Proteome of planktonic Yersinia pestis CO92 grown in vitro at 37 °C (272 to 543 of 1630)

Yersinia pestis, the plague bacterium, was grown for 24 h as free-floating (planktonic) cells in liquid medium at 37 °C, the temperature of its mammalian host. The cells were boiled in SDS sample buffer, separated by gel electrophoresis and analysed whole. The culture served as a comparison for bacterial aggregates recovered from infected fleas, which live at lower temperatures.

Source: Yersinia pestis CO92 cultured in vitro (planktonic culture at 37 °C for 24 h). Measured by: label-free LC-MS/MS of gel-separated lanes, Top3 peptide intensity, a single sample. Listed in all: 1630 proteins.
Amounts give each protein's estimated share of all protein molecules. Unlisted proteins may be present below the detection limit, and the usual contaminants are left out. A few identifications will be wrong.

- Glutamate dehydrogenase (gdhA) — 500 ppm
- Inner membrane protein YccF (YPO1439) — 500 ppm
- ATP-dependent Clp protease ATP-binding subunit ClpX (clpX) — 500 ppm
- Apolipoprotein N-acyltransferase (lnt) — 500 ppm
- 3-hydroxydecanoyl-[acyl-carrier-protein] dehydratase (fabA) — 490 ppm
- LPS-assembly protein LptD (lptD) — 490 ppm
- Ferritin (ftn) — 490 ppm
- PhoP protein (phoP) — 490 ppm
- Elongation factor 4 (lepA) — 480 ppm
- Serine-type D-Ala-D-Ala carboxypeptidase (dacC) — 480 ppm
- Chaperone protein caf1M (caf1M) — 480 ppm
- Dihydroorotate dehydrogenase (quinone) (pyrD) — 480 ppm
- NADH-quinone oxidoreductase subunit F (nuoF) — 480 ppm
- Glycine--tRNA ligase beta subunit (glyS) — 480 ppm
- Poly(A) polymerase I (pcnB) — 480 ppm
- ATP-dependent Clp protease proteolytic subunit (clpP) — 480 ppm
- ATP-dependent RNA helicase (rbaB) — 470 ppm
- Glutamine--tRNA ligase (glnS) — 470 ppm
- Outer membrane protein assembly factor BamC (bamC) — 470 ppm
- Transcriptional regulatory protein (kmt) — 470 ppm
- DNA translocase FtsK (ftsK) — 470 ppm
- Probable zinc-binding dehydrogenase (yhdH) — 470 ppm
- Esterase FrsA (frsA) — 470 ppm
- Cell division protein FtsZ (ftsZ) — 460 ppm
- S-ribosylhomocysteine lyase (luxS) — 460 ppm
- Phosphatidate cytidylyltransferase (cds) — 460 ppm
- Beta sliding clamp (dnaN) — 460 ppm
- Bifunctional protein GlmU (glmU) — 460 ppm
- Translation initiation factor IF-3 (infC) — 460 ppm
- Adenine phosphoribosyltransferase (apt) — 460 ppm
- 3-hydroxyacyl-[acyl-carrier-protein] dehydratase FabZ (fabZ) — 450 ppm
- Large ribosomal subunit protein uL30 (rpmD) — 450 ppm
- Transport ATP-binding protein (cydD) — 450 ppm
- UPF0259 membrane protein YPO2199/y2042/YP_1997 (YPO2199) — 450 ppm
- Putative periplasmic protein (YPMT1.42) — 450 ppm
- Putative lipoprotein (YPO2292) — 450 ppm
- Probable N-acetylmuramoyl-L-alanine amidase (YPO1683) — 450 ppm
- Uncharacterized protein (YPO0134) — 450 ppm
- Tyrosine--tRNA ligase (tyrS) — 440 ppm
- Fumarate hydratase class I (fumA) — 440 ppm
- Putative membrane protein (yqjD) — 440 ppm
- Anaerobic C4-dicarboxylate transporter (b4138) — 440 ppm
- Proline--tRNA ligase (proS) — 440 ppm
- Transport ATP-binding protein (cydC) — 440 ppm
- Putative lipopolysaccharide biosynthesis protein (b3791) — 440 ppm
- Outer membrane porin protein F (ompF) — 440 ppm
- Putative 2'-5' RNA ligase (ligT) — 430 ppm
- NAD(P)H dehydrogenase (quinone) (YPO1857) — 430 ppm
- Oxoglutarate dehydrogenase (succinyl-transferring) (sucA) — 430 ppm
- Membrane protein insertase YidC (yidC) — 430 ppm
- Putative cystine-binding periplasmic protein (fliY) — 430 ppm
- 6,7-dimethyl-8-ribityllumazine synthase (ribH) — 430 ppm
- AMP nucleosidase (YPO1033) — 430 ppm
- Penicillin-binding protein 1B (b0149) — 430 ppm
- Fructose-1,6-bisphosphatase class 1 (fbp) — 430 ppm
- Poly-beta-1,6-N-acetyl-D-glucosamine synthase (hmsR) — 430 ppm
- Protease 4 (sppA) — 420 ppm
- Biotin carboxylase (accC) — 420 ppm
- ATP synthase subunit delta (atpH) — 420 ppm
- Thymidylate synthase (thyA) — 420 ppm
- Conserved membrane protein (YPO0032) — 420 ppm
- ECA polysaccharide chain length modulation protein (b3785) — 420 ppm
- Aminopeptidase N (pepN) — 420 ppm
- Putative aminotransferase (YPO2975) — 420 ppm
- Aspartate carbamoyltransferase catalytic subunit (pyrB) — 420 ppm
- Recombination-associated protein RdgC (rdgC) — 420 ppm
- Transcriptional activator protein NhaR (antO) — 410 ppm
- ATP-dependent protease subunit HslV (hslV) — 400 ppm
- UDP-3-O-(3-hydroxymyristoyl)glucosamine N-acyltransferase (lpxD) — 400 ppm
- Nucleoside permease (cru) — 400 ppm
- Putative nitrite transporter (nirC) — 400 ppm
- Chaperone protein PsaB (psaB) — 400 ppm
- Putative membrane protein (b2612) — 400 ppm
- Pantothenate synthetase (panC) — 400 ppm
- Acetyl-coenzyme A carboxylase carboxyl transferase subunit alpha (accA) — 400 ppm
- Putative lysine-specific permease (cadR) — 390 ppm
- Peptidase B (pepB) — 390 ppm
- Uncharacterized protein (YPO0043) — 390 ppm
- 2,3-bisphosphoglycerate-independent phosphoglycerate mutase (gpmI) — 390 ppm
- Glycine--tRNA ligase alpha subunit (glyQ) — 390 ppm
- Arginine--tRNA ligase (argS) — 380 ppm
- Methylglyoxal reductase DkgA (dkgA) — 380 ppm
- Proton glutamate symport protein (gltP) — 380 ppm
- Methionine--tRNA ligase (metG) — 380 ppm
- Putative carbonic anhydrase (yadF) — 380 ppm
- 3-hydroxy-5-phosphonooxypentane-2,4-dione thiolase (lsrF) — 380 ppm
- Haemin storage system, HmsH protein (hmsH) — 380 ppm
- ParA homolog (YPMT1.68c) — 380 ppm
- Guanylate kinase (gmk) — 380 ppm
- Phosphate transporter (YPO3967) — 370 ppm
- Phosphate-binding protein PstS (phoS) — 370 ppm
- Ribosomal large subunit pseudouridine synthase D (rluD) — 370 ppm
- Phosphoenolpyruvate carboxykinase (ATP) (pckA) — 370 ppm
- DNA topoisomerase (ATP-hydrolyzing) (parC) — 370 ppm
- 2-amino-3-ketobutyrate coenzyme A ligase (kbl) — 370 ppm
- Elongation factor P (efp) — 370 ppm
- O-phosphoserine phosphohydrolase (b4388) — 370 ppm
- Dihydroorotase (pyrC) — 360 ppm
- Uncharacterized protein (YPO3590) — 360 ppm
- Protease HtpX (htpX) — 360 ppm
- Glucose-6-phosphate 1-dehydrogenase (zwf) — 360 ppm
- Uncharacterized protein (ychF) — 360 ppm
- Uroporphyrinogen decarboxylase (hemE) — 360 ppm
- Transcription termination/antitermination protein NusG (nusG) — 360 ppm
- Phosphocarrier protein HPr (fpr) — 360 ppm
- NADH-quinone oxidoreductase subunit G (nuoG) — 360 ppm
- UPF0304 protein YPO2563/y1624/YP_2374 (YPO2563) — 360 ppm
- Catabolite repressor/activator (cra) — 360 ppm
- GTPase Era (era) — 350 ppm
- CDP-diacylglycerol pyrophosphatase (cdh) — 350 ppm
- 6-phospho-beta-glucosidase (bglA) — 350 ppm
- Tellurite resistance protein (terB) — 350 ppm
- Inositol-1-monophosphatase (suhB) — 340 ppm
- Polyamine aminopropyltransferase (speE) — 340 ppm
- Small ribosomal subunit protein uS19 (rpsS) — 340 ppm
- RNA chaperone ProQ (proQ) — 340 ppm
- Iron-sulfur cluster carrier protein (YPO1523) — 340 ppm
- Naphthoate synthase (menB) — 340 ppm
- Putative membrane protein (YPO1163) — 340 ppm
- Haemin storage system, HmsF protein (hmsF) — 340 ppm
- PTS system, phosphocarrier protein (hpr) — 330 ppm
- Carbamoyl phosphate synthase large chain (carB) — 330 ppm
- Putative membrane protein (YPO1438) — 330 ppm
- Lipopolysaccharide export system ATP-binding protein LptB (yhbG) — 330 ppm
- Large ribosomal subunit protein uL24 (rplX) — 330 ppm
- Uracil phosphoribosyltransferase (upp) — 320 ppm
- Putative membrane protein (YPO0065) — 320 ppm
- D-alanine--D-alanine ligase (ddl) — 320 ppm
- Xaa-Pro dipeptidase (pepQ) — 320 ppm
- Catalase-peroxidase (katG) — 320 ppm
- Intermembrane phospholipid transport system permease protein MlaE (yrbE) — 320 ppm
- NADH-quinone oxidoreductase subunit K (nuoK) — 320 ppm
- Ferrichrome receptor protein (fcuA) — 320 ppm
- Valine--tRNA ligase (valS) — 320 ppm
- L-aspartate oxidase (nadB) — 310 ppm
- Oxidative stress transcriptional regulatory protein (oxyR) — 310 ppm
- RNA-binding protein Hfq (hfq) — 310 ppm
- Aconitate hydratase B (acnB) — 310 ppm
- Putative carbon-nitrogen hydrolase (YPO0938) — 310 ppm
- ATP synthase epsilon chain (atpC) — 310 ppm
- Cysteine desulfurase (iscS) — 310 ppm
- Putative membrane protein (yggT) — 300 ppm
- 1-acyl-sn-glycerol-3-phosphate acyltransferase (parF) — 300 ppm
- Phosphatidylserine decarboxylase proenzyme (psd) — 300 ppm
- Uncharacterized protein (YPO2745) — 300 ppm
- Putative thioredoxin (ybbN) — 300 ppm
- Lipopolysaccharide export system permease protein LptF (YPO3440) — 300 ppm
- Dipeptide and tripeptide permease A (dtpA) — 300 ppm
- GTP pyrophosphokinase (relA) — 300 ppm
- Putative aldo/keto reductase-family protein (tas) — 300 ppm
- Anaerobic ribonucleoside-triphosphate reductase (nrdD) — 300 ppm
- UDP-N-acetylmuramate:L-alanyl-gamma-D-glutamyl-m e so-diaminopimelate ligase (mpl) — 300 ppm
- Putative DedA-family membrane protein (yqjA) — 300 ppm
- Biopolymer transport protein ExbB (YPO0682) — 300 ppm
- Gamma-glutamyl phosphate reductase (proA) — 300 ppm
- TDP-N-acetylfucosamine:lipid II N-acetylfucosaminyltransferase (wecF) — 300 ppm
- Macrolide export protein MacA (macA) — 290 ppm
- Na(+)/H(+) antiporter NhaA (nhaA) — 290 ppm
- Calcium/proton antiporter (chaA) — 290 ppm
- Peptidase T (pepT) — 290 ppm
- mtlA — 290 ppm
- Peptide deformylase (def) — 290 ppm
- Glycine dehydrogenase (decarboxylating) (gcvP) — 290 ppm
- Cys regulon transcriptional activator (cysB) — 290 ppm
- Putative ABC transporter integral membrane subunit (YPO1272) — 290 ppm
- Succinate--CoA ligase [ADP-forming] subunit beta (sucC) — 290 ppm
- Low affinity potassium transport system protein Kup (kup) — 290 ppm
- Putative haloacid dehalogenase-like hydrolase (YPO3829) — 290 ppm
- Adenylate kinase (adk) — 290 ppm
- ATP-dependent dethiobiotin synthetase BioD 2 (bioD2) — 280 ppm
- Putative membrane protein (creD) — 280 ppm
- Pyridoxine 5'-phosphate synthase (pdxJ) — 280 ppm
- Putative haloacid dehalogenase-like hydrolase (YPO4093) — 280 ppm
- Methionine aminopeptidase (ampM) — 280 ppm
- 4-hydroxy-tetrahydrodipicolinate synthase (dapA) — 280 ppm
- Ribonuclease PH (rph) — 280 ppm
- Putative lysophospholipase (pldB) — 280 ppm
- Ribosomal protein uL3 glutamine methyltransferase (prmB) — 280 ppm
- Probable cytosol aminopeptidase (pepA) — 280 ppm
- Putative amino-acid ABC transporter (Permease) (yecS) — 280 ppm
- Erythronate-4-phosphate dehydrogenase (pdxB) — 280 ppm
- Probable protein kinase UbiB (ubiB) — 270 ppm
- DNA protection during starvation protein (dps) — 270 ppm
- Signal peptidase I (lepB) — 270 ppm
- Uncharacterized protein (YPO1039) — 270 ppm
- UPF0299 membrane protein YPO1514/y2654/YP_1404 (YPO1514) — 270 ppm
- Putative exported protein (YPO2262) — 270 ppm
- Nickel/cobalt efflux system (YPO2673) — 270 ppm
- Acyl-[acyl-carrier-protein]--UDP-N-acetylglucosamine O-acyltransferase (lpxA) — 270 ppm
- Signal recognition particle protein (ffh) — 270 ppm
- UDP-N-acetylmuramate--L-alanine ligase (murC) — 260 ppm
- Quinone oxidoreductase (b4051) — 260 ppm
- Ribosomal large subunit pseudouridine synthase B (rluB) — 260 ppm
- Ribosomal RNA large subunit methyltransferase G (rlmG) — 260 ppm
- Putative MocA-family oxidoreductase (YPO0585) — 260 ppm
- Putative ABC transporter, ATP-binding protein (yadG) — 260 ppm
- Exported sulfate-binding protein (sbp1) — 260 ppm
- Glutamate--tRNA ligase (gltX) — 260 ppm
- Bifunctional aspartokinase/homoserine dehydrogenase (thrA) — 260 ppm
- Probable Sec-independent protein translocase protein TatE (tatE) — 260 ppm
- Asparagine synthase (glutamine-hydrolyzing) (asnB) — 260 ppm
- Phosphoglucosamine mutase (glmM) — 250 ppm
- Ribosomal RNA large subunit methyltransferase K/L (rlmL) — 250 ppm
- Probable short-chain dehydrogenase (YPO3199) — 250 ppm
- Superoxide dismutase (sodA) — 250 ppm
- 1,4-alpha-glucan branching enzyme GlgB (glgB) — 250 ppm
- Pesticin (pst) — 250 ppm
- Putative membrane protein (yohK) — 250 ppm
- CDP-diacylglycerol--serine O-phosphatidyltransferase (pss) — 250 ppm
- Glycerol-3-phosphate dehydrogenase [NAD(P)+] (gpsA) — 250 ppm
- Amidophosphoribosyltransferase (purF) — 250 ppm
- Glucosamine-6-phosphate deaminase (nagB) — 250 ppm
- Aerobic respiration control protein (arcA) — 240 ppm
- 5'-methylthioadenosine/S-adenosylhomocysteine nucleosidase (mtnN) — 240 ppm
- Putative class-II fructose-bisphosphate aldolase (YPO3960) — 240 ppm
- Fumarate reductase iron-sulfur protein (b4153) — 240 ppm
- Aspartate-semialdehyde dehydrogenase (asd) — 240 ppm
- NAD-dependent protein deacylase (cobB) — 240 ppm
- Putative membrane protein (YPO1276) — 240 ppm
- Succinate dehydrogenase hydrophobic membrane anchor subunit (sdhD) — 240 ppm
- Thiol peroxidase (tpx) — 240 ppm
- Adenylosuccinase (purB) — 240 ppm
- Glucose-1-phosphate thymidylyltransferase (rffH) — 240 ppm
- Cell division protein ZipA (zipA) — 240 ppm
- Phosphate-specific transport system accessory protein PhoU (nmpA) — 240 ppm
- Irp1 protein (irp1) — 240 ppm
- D-methionine transport system permease protein MetI (metI) — 240 ppm
- Putative glutathione S-transferase (yghU) — 230 ppm
- Putative oxidoreductase (YPO2259) — 230 ppm
- Ribosomal RNA small subunit methyltransferase C (rsmC) — 230 ppm
- Mutator family transposase (y1062) — 230 ppm
- Putative exported protein (YPO1526) — 230 ppm
- Putative membrane protein (YPO3565) — 230 ppm
- Oligopeptidase B (ptrB) — 230 ppm
- Peptidase family U7 protein (sohB) — 230 ppm
- Single-stranded-DNA-specific exonuclease RecJ (recJ) — 230 ppm
- ABC transporter ATP-binding protein (ybiT) — 230 ppm
- ABC transporter ATP-binding protein (uup) — 230 ppm
- Aldoketomutase (gloA) — 230 ppm
- Chromosome partitioning protein ParB (YPMT1.67c) — 220 ppm
- 23S rRNA (guanosine-2'-O-)-methyltransferase RlmB (rlmB) — 220 ppm
- LPS-assembly lipoprotein LptE (lptE) — 220 ppm
- Exoribonuclease 2 (rnb) — 220 ppm
- Putative NAD(P)H nitroreductase (YPO2163) — 220 ppm
- Putative lipopolysaccharide core biosynthesis protein (YPO0416) — 220 ppm
- Uncharacterized protein (YPO3484) — 220 ppm
- UDP-N-acetylglucosamine--N-acetylmuramyl-(pentapeptide) pyrophosphoryl-undecaprenol N-acetylglucosamine transferase (murG) — 220 ppm
- 4-hydroxy-3-methylbut-2-en-1-yl diphosphate synthase (flavodoxin) (ispG) — 220 ppm
- Ribonucleoside-diphosphate reductase (ftsB) — 220 ppm
- Maltoporin 1 (lamB1) — 210 ppm
- Glutathione reductase (gor) — 210 ppm
- Xanthine-guanine phosphoribosyltransferase (gpt) — 210 ppm
- L-threonine 3-dehydrogenase (tdh) — 210 ppm
- Putative monooxygenase (visC) — 210 ppm
- H(+)/Cl(-) exchange transporter ClcA (clcA) — 210 ppm
- UDP-N-acetylglucosamine 1-carboxyvinyltransferase (murA) — 210 ppm
- Aspartate 1-decarboxylase (panD) — 210 ppm
- Inner membrane protein YejM (YPO1260) — 210 ppm
- Putative right origin-binding protein (rob) — 210 ppm
- Putative lipoprotein (YPO2073) — 210 ppm
- Universal stress protein E (uspE) — 210 ppm
- tRNA (cytidine/uridine-2'-O-)-methyltransferase TrmJ (trmJ) — 210 ppm
- DNA polymerase III subunit gamma/tau (dnaX) — 210 ppm
- Transcription-repair coupling factor (mfd) — 210 ppm
- Putative membrane protein (YPO3439) — 210 ppm
- Uridine kinase (udk) — 210 ppm
- Proline-specific aminopeptidase (pepP) — 210 ppm
- Succinate dehydrogenase flavoprotein subunit (sdhA) — 200 ppm
- TolQ colicin import protein (tolQ) — 200 ppm
- Putative membrane protein (yrbD) — 200 ppm
- Ribulose-phosphate 3-epimerase (rpe) — 200 ppm
- Putative lipoprotein (yajG) — 200 ppm